Title: PC 22:4_20:4

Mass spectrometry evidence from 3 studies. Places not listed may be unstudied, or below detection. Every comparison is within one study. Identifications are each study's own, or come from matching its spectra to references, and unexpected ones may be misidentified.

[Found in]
- skeletal muscle (Danio rerio): 1 study
- U2OS cells (Homo sapiens): 1 study
- bone marrow-derived macrophages (Mus musculus): 1 study

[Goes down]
- bone marrow-derived macrophages from mice; LPS plus IFNγ vs untreated: 2.9× (n=4)